**LAX1, Lymphocyte transmembrane adapter 1 in Homo sapiens**

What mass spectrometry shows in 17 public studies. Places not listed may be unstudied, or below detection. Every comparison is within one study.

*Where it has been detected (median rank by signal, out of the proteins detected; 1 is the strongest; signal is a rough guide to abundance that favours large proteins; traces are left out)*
* AMO-1 cells [no. 1800 of 5300 (1 study)]
* NCI-H929 cells [no. 3500 of 8500 (1 study)]
* MM.1S cells [no. 3100 of 6100 (4 studies, 2000 to 4700)]
* bone marrow plasma cells [no. 2800 of 4900 (2 studies, 1800 to 3800)]
* skin-derived mast cells [no. 2700 of 4100 (1 study)]
* LP-1 cells [no. 3900 of 8100 (1 study)]
* CD4+ T cells [no. 4800 of 7700 (1 study)]

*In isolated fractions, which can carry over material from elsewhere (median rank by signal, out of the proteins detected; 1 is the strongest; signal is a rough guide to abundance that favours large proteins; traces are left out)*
* CD138+ myeloma plasma cells, cell surface [no. 62 of 330 (1 study)]
* plasma cells, cell surface [no. 410 of 3500 (1 study)]
* AMO-1 cells, cell surface [no. 580 of 3400 (1 study)]
* MM.1S cells, cell surface [no. 610 of 2900 (1 study)]

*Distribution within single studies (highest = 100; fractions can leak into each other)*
* TOM-1 cells cell surface 100, EBV B lymphoblastoid cells cell surface 41, SUP-B15 cells cell surface 30, BEL-1 cells cell surface 8, down to REH cells cell surface 6
* TMD5 cells 100, MN-60 cells 96, P12-ICHIKAWA cells 96, ALL-SIL cells 96, down to NALM-6 cells 18

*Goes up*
* primary human CD4 T cells; 1000 U interferon-beta vs vehicle at time point 7: 1.6x (n=4)

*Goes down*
* IL-2 expanded human MAIT cells isolated from blood and cultured; stimulation (anti-CD3/CD28, IL-12, IL-18, 18 h) vs IL-2 only: 1.6x (n=4)

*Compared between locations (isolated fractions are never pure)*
* Homo sapiens CD4+ T cells; membrane/organelle fraction vs cytosol, resting cells: 2.4x higher (n=3)
* Homo sapiens cell surface; RS4;11 B-ALL cells vs EBV B lymphoblastoid cells: quantified only in EBV B cells (n=3)

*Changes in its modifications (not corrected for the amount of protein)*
* S108 phosphorylation (Q8IWV1): human BL-2 Burkitt lymphoma cells; 30 min anti-IgM stimulation vs unstimulated, both with DMSO solvent: 2.1x higher (n=2)
* S115 phosphorylation (Q8IWV1): human skin-derived mast cells cultured from skin; SCF (8 min) vs untreated: 2.5x higher (n=3)
* S115 phosphorylation (Q8IWV1): human skin-derived mast cells cultured from skin; SCF (30 min) vs untreated: 6.8x higher (n=3)
* S115 phosphorylation (Q8IWV1): human skin-derived mast cells cultured from foreskin tissue; SCF (8 min) vs untreated: 5.8x higher (n=3)
* S115 phosphorylation (Q8IWV1): human skin-derived mast cells cultured from foreskin tissue; SCF (30 min) vs untreated: 6.8x higher (n=3)
* S118 phosphorylation (Q8IWV1): human BL-2 Burkitt lymphoma cells; 30 min anti-IgM stimulation vs unstimulated, both with DMSO solvent: 1.4x higher (n=2)
* S118 phosphorylation (Q8IWV1): human skin-derived mast cells cultured from skin; SCF (8 min) vs untreated: 2x higher (n=3)
* S118 phosphorylation (Q8IWV1): human skin-derived mast cells cultured from skin; SCF (30 min) vs untreated: 1.8x higher (n=3)
* S118 phosphorylation (Q8IWV1): human skin-derived mast cells cultured from foreskin tissue; SCF (8 min) vs untreated: 2x higher (n=3)
* S118 phosphorylation (Q8IWV1): human skin-derived mast cells cultured from foreskin tissue; SCF (30 min) vs untreated: 1.8x higher (n=3)
* S342 phosphorylation (Q8IWV1): human BL-2 Burkitt lymphoma cells; 30 min anti-IgM stimulation vs unstimulated, both with DMSO solvent: 1.5x higher (n=2)
* S342 phosphorylation (Q8IWV1): human skin-derived mast cells cultured from skin; SCF (8 min) vs untreated: 6.9x higher (n=3)
* T81 phosphorylation (Q8IWV1): human BL-2 Burkitt lymphoma cells; 30 min anti-IgM stimulation vs unstimulated, both with DMSO solvent: 1.6x higher (n=2)
* Y294 phosphorylation (Q8IWV1): human BL-2 Burkitt lymphoma cells; 30 min anti-IgM stimulation vs unstimulated, both with DMSO solvent: 1.7x higher (n=2)
* Y294 phosphorylation (Q8IWV1): human skin-derived mast cells cultured from skin; SCF (8 min) vs untreated: 2.7x higher (n=3)
* Y294 phosphorylation (Q8IWV1): human skin-derived mast cells cultured from foreskin tissue; SCF (8 min) vs untreated: 2.7x higher (n=3)
* Y345 tyrosine phosphorylation (Q8IWV1): human HBL1 B-cell lymphoma cells; CSK inhibitor (15 min) vs DMSO: 2.7x higher (n=3)
* Y373 tyrosine phosphorylation (Q8IWV1): human HBL1 B-cell lymphoma cells; CSK inhibitor (15 min) vs DMSO: 2x higher (n=3)
* Y373 tyrosine phosphorylation (Q8IWV1): human HBL1 B-cell lymphoma cells; CSK inhibitor (120 min) vs DMSO: 1.8x lower (n=3)
* Y373 tyrosine phosphorylation (Q8IWV1): human TMD8 B-cell lymphoma cells; CSK inhibitor (15 min) vs DMSO: 3.2x higher (n=3)
* Y93 tyrosine phosphorylation (Q8IWV1): human HBL1 B-cell lymphoma cells; CSK inhibitor (15 min) vs DMSO: 2x higher (n=3)
* Y93 tyrosine phosphorylation (Q8IWV1): human HBL1 B-cell lymphoma cells; CSK inhibitor (120 min) vs DMSO: 1.7x lower (n=3)
* Y93 phosphorylation (Q8IWV1): human skin-derived mast cells cultured from skin; SCF (8 min) vs untreated: quantified only in SCF 8 min (n=3)